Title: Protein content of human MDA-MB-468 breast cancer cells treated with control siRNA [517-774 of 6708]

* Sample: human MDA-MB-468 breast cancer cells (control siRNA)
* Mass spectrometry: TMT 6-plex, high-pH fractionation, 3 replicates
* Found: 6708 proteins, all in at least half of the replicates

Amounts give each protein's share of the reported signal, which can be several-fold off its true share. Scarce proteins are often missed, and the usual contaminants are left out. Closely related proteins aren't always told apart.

Eukaryotic translation initiation factor 3 subunit L (EIF3L): 0.042%; Large ribosomal subunit protein eL33 (RPL35A): 0.042%; Large ribosomal subunit protein eL15 (RPL15): 0.042%; FACT complex subunit SSRP1 (SSRP1): 0.042%; ATP-dependent 6-phosphofructokinase, liver type (PFKL): 0.042%; Sodium/potassium-transporting ATPase subunit beta-1 (ATP1B1): 0.042%; Golgin subfamily B member 1 (GOLGB1): 0.042%; S-adenosylmethionine synthase isoform type-2 (MAT2A): 0.042%; Protein phosphatase 1G (PPM1G): 0.042%; Cell cycle and apoptosis regulator protein 2 (CCAR2): 0.042%; Serine/arginine-rich splicing factor 3 (SRSF3): 0.042%; UDP-glucose:glycoprotein glucosyltransferase 1 (UGGT1): 0.042%; Nucleolar and coiled-body phosphoprotein 1 (NOLC1): 0.042%; Large ribosomal subunit protein eL34 (RPL34): 0.042%; 5'-3' exoribonuclease 2 (XRN2): 0.042%; Large ribosomal subunit protein uL11 (RPL12): 0.041%; Ribosomal L1 domain-containing protein 1 (RSL1D1): 0.041%; CAP-Gly domain-containing linker protein 1 (CLIP1): 0.041%; Calpain-2 catalytic subunit (CAPN2): 0.041%; Cytosolic non-specific dipeptidase (CNDP2): 0.041%; Non-histone chromosomal protein HMG-14 (HMGN1): 0.041%; Putative histone H2B type 2-C (H2BC20P): 0.041%; Ubiquitin carboxyl-terminal hydrolase 5 (USP5): 0.041%; SWI/SNF-related matrix-associated actin-dependent regulator of chromatin subfamily A member 5 (SMARCA5): 0.041%; Phosphoenolpyruvate carboxykinase [GTP], mitochondrial (PCK2): 0.041%; Large ribosomal subunit protein uL5 (RPL11): 0.041%.
Double-stranded RNA-binding protein Staufen homolog 1 (STAU1): 0.041%; Thyroid hormone receptor-associated protein 3 (THRAP3): 0.041%; Isoleucine--tRNA ligase, mitochondrial (IARS2): 0.041%; Endoplasmic reticulum resident protein 29 (ERP29): 0.041%; Macrophage-capping protein (CAPG): 0.041%; PC4 and SFRS1-interacting protein (PSIP1): 0.041%; N-alpha-acetyltransferase 15, NatA auxiliary subunit (NAA15): 0.041%; Tubulin beta-4B chain (TUBB4B): 0.04%; Bcl-2-associated transcription factor 1 (BCLAF1): 0.04%; Signal recognition particle receptor subunit alpha (SRPRA): 0.04%; Cyclin-dependent kinase 1 (CDK1): 0.04%; Citrate synthase, mitochondrial (CS): 0.04%; Exosome RNA helicase MTR4 (MTREX): 0.04%; Aldo-keto reductase family 1 member C2 (AKR1C2): 0.04%; Nucleolar protein 58 (NOP58): 0.04%; Beta/gamma crystallin domain-containing protein 1 (CRYBG1): 0.04%; Annexin A11 (ANXA11): 0.04%; Glutathione reductase, mitochondrial (GSR): 0.04%; 14-3-3 protein gamma (YWHAG): 0.04%; Alanine aminotransferase 2 (GPT2): 0.04%; Dihydrolipoyl dehydrogenase, mitochondrial (DLD): 0.04%; 26S proteasome non-ATPase regulatory subunit 12 (PSMD12): 0.04%; Leucine-rich repeat flightless-interacting protein 1 (LRRFIP1): 0.039%; Ras GTPase-activating protein-binding protein 1 (G3BP1): 0.039%; Unconventional myosin-Ic (MYO1C): 0.039%; Cullin 4B, isoform CRA_e (CUL4B): 0.039%.
Prohibitin 1 (PHB1): 0.039%; 3-ketoacyl-CoA thiolase, mitochondrial (ACAA2): 0.039%; E3 ubiquitin/ISG15 ligase TRIM25 (TRIM25): 0.039%; Mitochondrial proton/calcium exchanger protein (LETM1): 0.039%; Heterogeneous nuclear ribonucleoprotein H3 (HNRNPH3): 0.039%; Thioredoxin-dependent peroxide reductase, mitochondrial (PRDX3): 0.039%; Histone-binding protein RBBP4 (RBBP4): 0.039%; 26S proteasome non-ATPase regulatory subunit 13 (PSMD13): 0.039%; Galectin-3-binding protein (LGALS3BP): 0.039%; Alpha-taxilin (TXLNA): 0.039%; RNA-splicing ligase RtcB homolog (RTCB): 0.039%; Bifunctional UDP-N-acetylglucosamine 2-epimerase/N-acetylmannosamine kinase (GNE): 0.039%; Polyribonucleotide nucleotidyltransferase 1, mitochondrial (PNPT1): 0.039%; Calponin-3 (CNN3): 0.039%; Interferon-induced, double-stranded RNA-activated protein kinase (EIF2AK2): 0.039%; Proteasome subunit alpha type (PSMA6): 0.039%; Sister chromatid cohesion protein PDS5 homolog B (PDS5B): 0.039%; Thioredoxin domain-containing protein 5 (TXNDC5): 0.038%; Treacle protein (TCOF1): 0.038%; 26S protease regulatory subunit 10B (PSMC6): 0.038%; Thioredoxin reductase 1, cytoplasmic (TXNRD1): 0.038%; Large ribosomal subunit protein eL30 (RPL30): 0.038%; 2-oxoglutarate dehydrogenase complex component E1 (OGDH): 0.038%; Exportin-7 (XPO7): 0.038%; NADPH--cytochrome P450 reductase (POR): 0.038%; Cell division cycle 5-like protein (CDC5L): 0.038%.
Signal transducer and activator of transcription 3 (STAT3): 0.038%; Splicing factor 3A subunit 3 (SF3A3): 0.038%; High mobility group protein B2 (HMGB2): 0.038%; Cytoplasmic FMR1-interacting protein 1 (CYFIP1): 0.038%; Splicing factor U2AF 65 kDa subunit (U2AF2): 0.038%; DNA topoisomerase 2-beta (TOP2B): 0.038%; Protein flightless-1 homolog (FLII): 0.037%; Signal recognition particle subunit SRP72 (SRP72): 0.037%; Protein Niban 2 (NIBAN2): 0.037%; Destrin (DSTN): 0.037%; SWI/SNF-related matrix-associated actin-dependent regulator of chromatin subfamily A member 4 (SMARCA4): 0.037%; RNA-binding protein Raly (RALY): 0.037%; UMP-CMP kinase (CMPK1): 0.037%; Ran GTPase-activating protein 1 (RANGAP1): 0.037%; Solute carrier family 12 member 2 (SLC12A2): 0.037%; ADP-ribosylation factor 1 (ARF1): 0.037%; Solute carrier family 25 member 3 (SLC25A3): 0.037%; Zinc finger protein 638 (ZNF638): 0.037%; Protein S100-A9 (S100A9): 0.037%; ATP-dependent RNA helicase DDX18 (DDX18): 0.037%; Nuclear pore complex protein Nup205 (NUP205): 0.037%; Tryptophan--tRNA ligase, cytoplasmic (WARS1): 0.037%; Catenin delta-1 (CTNND1): 0.037%; Guanine nucleotide-binding protein G(I)/G(S)/G(T) subunit beta-1 (GNB1): 0.037%; Exportin-5 (XPO5): 0.037%; S-adenosylhomocysteine hydrolase-like protein 1 (AHCYL1): 0.036%.
Rho GDP-dissociation inhibitor 1 (ARHGDIA): 0.036%; Transforming protein RhoA (RHOA): 0.036%; NAD(P) transhydrogenase, mitochondrial (NNT): 0.036%; Electron transfer flavoprotein subunit alpha, mitochondrial (ETFA): 0.036%; Leukotriene A-4 hydrolase (LTA4H): 0.036%; Calpain small subunit 1 (CAPNS1): 0.036%; Eukaryotic peptide chain release factor subunit 1 (ETF1): 0.036%; Ribonucleoside-diphosphate reductase large subunit (RRM1): 0.036%; Very-long-chain enoyl-CoA reductase (TECR): 0.036%; Tumor protein D54 (TPD52L2): 0.036%; Annexin A6 (ANXA6): 0.036%; Peroxisomal acyl-coenzyme A oxidase 1 (ACOX1): 0.036%; GDP-mannose 4,6 dehydratase (GMDS): 0.036%; U1 small nuclear ribonucleoprotein 70 kDa (SNRNP70): 0.036%; Drebrin (DBN1): 0.036%; Dihydrolipoyllysine-residue acetyltransferase component of pyruvate dehydrogenase complex, mitochondrial (DLAT): 0.036%; Neutral amino acid transporter B(0) (SLC1A5): 0.036%; Alcohol dehydrogenase class-3 (ADH5): 0.036%; Small nuclear ribonucleoprotein Sm D2 (SNRPD2): 0.036%; Ras-related protein Rab-2A (RAB2A): 0.036%; Pre-mRNA-processing factor 40 homolog A (PRPF40A): 0.036%; Large ribosomal subunit protein eL27 (RPL27): 0.036%; Proteasome subunit alpha type-3 (PSMA3): 0.036%; Protein diaphanous homolog 1 (DIAPH1): 0.036%; Phosphoserine phosphatase (PSPH): 0.036%; Epoxide hydrolase 1 (EPHX1): 0.036%.
Transcription elongation factor SPT5 (SUPT5H): 0.036%; V-type proton ATPase subunit B, brain isoform (ATP6V1B2): 0.036%; Insulin-like growth factor 2 mRNA-binding protein 3 (IGF2BP3): 0.036%; Translationally-controlled tumor protein (TPT1): 0.036%; General vesicular transport factor p115 (USO1): 0.035%; Histone H2A.Z (H2AZ1): 0.035%; Rho guanine nucleotide exchange factor 2 (ARHGEF2): 0.035%; Condensin complex subunit 1 (NCAPD2): 0.035%; Metastasis-associated protein MTA2 (MTA2): 0.035%; Microtubule-associated protein RP/EB family member 1 (MAPRE1): 0.035%; Nck-associated protein 1 (NCKAP1): 0.035%; Serine--tRNA ligase, cytoplasmic (SARS): 0.035%; rRNA 2'-O-methyltransferase fibrillarin (FBL): 0.035%; Large ribosomal subunit protein uL24 (RPL26): 0.035%; 5'-nucleotidase domain-containing protein 1 (NT5DC1): 0.035%; Clustered mitochondria protein homolog (CLUH): 0.035%; Mitochondrial 10-formyltetrahydrofolate dehydrogenase (ALDH1L2): 0.035%; Hydroxyacyl-coenzyme A dehydrogenase, mitochondrial (HADH): 0.035%; Eukaryotic translation initiation factor 3 subunit D (EIF3D): 0.035%; Acetyl-CoA acetyltransferase, mitochondrial (ACAT1): 0.035%; Delta-1-pyrroline-5-carboxylate synthase (ALDH18A1): 0.035%; Dolichyl-diphosphooligosaccharide--protein glycosyltransferase 48 kDa subunit (DDOST): 0.035%; Mitogen-activated protein kinase 1 (MAPK1): 0.035%; Proteasome activator complex subunit 2 (PSME2): 0.035%; Succinyl-CoA:3-ketoacid coenzyme A transferase 1, mitochondrial (OXCT1): 0.035%; Annexin A8 (ANXA8): 0.035%.
GTP-binding protein 4 (GTPBP4): 0.035%; Signal recognition particle subunit SRP68 (SRP68): 0.035%; Protein kinase C and casein kinase substrate in neurons protein 2 (PACSIN2): 0.034%; Ribonuclease inhibitor (RNH1): 0.034%; Large ribosomal subunit protein eL28 (RPL28): 0.034%; Actin-related protein 2 (ACTR2): 0.034%; NADH-ubiquinone oxidoreductase 75 kDa subunit, mitochondrial (NDUFS1): 0.034%; Protein-arginine deiminase type-2 (PADI2): 0.034%; Apoptotic chromatin condensation inducer in the nucleus (ACIN1): 0.034%; Guanine nucleotide-binding protein G(i) subunit alpha-3 (GNAI3): 0.034%; Protein TFG (TFG): 0.034%; Thioredoxin (TXN): 0.034%; Retinol-binding protein 1 (RBP1): 0.034%; AP-1 complex subunit beta-1 (AP1B1): 0.034%; Serpin H1 (SERPINH1): 0.033%; Histidine--tRNA ligase, cytoplasmic (HARS1): 0.033%; Ras-related protein Rab-10 (RAB10): 0.033%; Electrogenic aspartate/glutamate antiporter SLC25A13, mitochondrial (SLC25A13): 0.033%; Transmembrane emp24 domain-containing protein 10 (TMED10): 0.033%; Ras-related protein Rab-12 (RAB12): 0.033%; Pre-mRNA-processing factor 19 (PRPF19): 0.033%; Heterogeneous nuclear ribonucleoprotein A0 (HNRNPA0): 0.033%; SWI/SNF complex subunit SMARCC2 (SMARCC2): 0.033%; Phenylalanine--tRNA ligase beta subunit (FARSB): 0.033%; Protein S100-A10 (S100A10): 0.033%; HEAT repeat-containing protein 1 (HEATR1): 0.033%.
Cullin-1 (CUL1): 0.033%; Serine/arginine repetitive matrix protein 2 (SRRM2): 0.033%; Nuclear pore complex protein Nup153 (NUP153): 0.033%; ATP synthase peripheral stalk subunit d, mitochondrial (ATP5PD): 0.033%; Glutathione synthetase (GSS): 0.033%; 60S ribosomal protein L18 (RPL18): 0.033%; Plakophilin-3 (PKP3): 0.033%; CD166 antigen (ALCAM): 0.032%; Aminopeptidase B (RNPEP): 0.032%; Atlastin-3 (ATL3): 0.032%; Adenosine kinase (ADK): 0.032%; Reticulon-4 (RTN4): 0.032%; Activator of 90 kDa heat shock protein ATPase homolog 1 (AHSA1): 0.032%; CAAX prenyl protease 1 homolog (ZMPSTE24): 0.032%; Electron transfer flavoprotein subunit beta (ETFB): 0.032%; Membrane-associated progesterone receptor component 1 (PGRMC1): 0.032%; LIM domain and actin-binding protein 1 (LIMA1): 0.032%; Ribonucleoprotein PTB-binding 1 (RAVER1): 0.032%; Zinc finger protein 185 (ZNF185): 0.032%; Tubulin--tyrosine ligase-like protein 12 (TTLL12): 0.032%; Radixin (RDX): 0.032%; Importin-9 (IPO9): 0.032%; Inositol 1,4,5-trisphosphate-gated calcium channel ITPR3 (ITPR3): 0.032%; Tumor protein D52 (TPD52): 0.032%; 2',3'-cyclic-nucleotide 3'-phosphodiesterase (CNP): 0.032%; Pre-mRNA-processing factor 6 (PRPF6): 0.032%.
Nardilysin (NRD1): 0.032%; Eukaryotic translation initiation factor 4B (EIF4B): 0.032%; Dolichyl-diphosphooligosaccharide--protein glycosyltransferase subunit STT3A (STT3A): 0.032%; Protein unc-45 homolog A (UNC45A): 0.032%; Protein RRP5 homolog (PDCD11): 0.032%; 60S ribosomal protein L32 (RPL32): 0.032%; E3 ubiquitin-protein ligase RNF213 (RNF213): 0.032%; Translocation protein SEC63 homolog (SEC63): 0.032%; Pyruvate dehydrogenase E1 component subunit beta, mitochondrial (PDHB): 0.032%; Ubiquitin carboxyl-terminal hydrolase 24 (USP24): 0.032%; DnaJ homolog subfamily A member 1 (DNAJA1): 0.032%; Non-selective voltage-gated ion channel VDAC3 (VDAC3): 0.031%; U4/U6.U5 tri-snRNP-associated protein 1 (SART1): 0.031%; Inositol-3-phosphate synthase 1 (ISYNA1): 0.031%; 1-phosphatidylinositol 4,5-bisphosphate phosphodiesterase gamma-2 (PLCG2): 0.031%; Peptidyl-prolyl cis-trans isomerase NIMA-interacting 1 (PIN1): 0.031%; Gamma-glutamylcyclotransferase (GGCT): 0.031%; Golgi apparatus protein 1 (GLG1): 0.031%; Chromosome-associated kinesin KIF4A (KIF4A): 0.031%; Eukaryotic translation initiation factor 3 subunit E (EIF3E): 0.031%; Leucine-rich repeat-containing protein 59 (LRRC59): 0.031%; Alpha-soluble NSF attachment protein (NAPA): 0.031%; ATP-binding cassette sub-family D member 3 (ABCD3): 0.031%; Midasin (MDN1): 0.031%; Choline transporter-like protein 2 (SLC44A2): 0.031%; RNA-binding protein 39 (RBM39): 0.031%.
3-hydroxyacyl-CoA dehydrogenase type-2 (HSD17B10): 0.031%; Protein SON (SON): 0.031%; Acyl-Coenzyme A dehydrogenase, C-4 to C-12 straight chain, isoform CRA_a (ACADM): 0.031%; DNA repair protein RAD50 (RAD50): 0.031%; Poly(rC)-binding protein 2 (PCBP2): 0.031%; Coactosin-like protein (COTL1): 0.031%; Ubiquitin-associated protein 2-like (UBAP2L): 0.031%; Oxysterol-binding protein 1 (OSBP): 0.031%; Endothelial differentiation-related factor 1 (EDF1): 0.031%; Deoxynucleoside triphosphate triphosphohydrolase SAMHD1 (SAMHD1): 0.03%; Serine/threonine-protein kinase 24 (STK24): 0.03%; Farnesyl pyrophosphate synthase (FDPS): 0.03%; High mobility group protein B3 (HMGB3): 0.03%; ATP-dependent DNA helicase Q1 (RECQL): 0.03%; THO complex subunit 2 (THOC2): 0.03%; Monofunctional C1-tetrahydrofolate synthase, mitochondrial (MTHFD1L): 0.03%; EF-hand domain-containing protein D1 (EFHD1): 0.03%; Protein-L-isoaspartate O-methyltransferase (PCMT1): 0.03%; Protein mago nashi homolog 2 (MAGOHB): 0.03%; Large ribosomal subunit protein eL31 (RPL31): 0.03%; Pinin (PNN): 0.03%; Protein S100-A2 (S100A2): 0.03%; Aspartyl/asparaginyl beta-hydroxylase (ASPH): 0.03%; Cytochrome b-c1 complex subunit 2, mitochondrial (UQCRC2): 0.03%.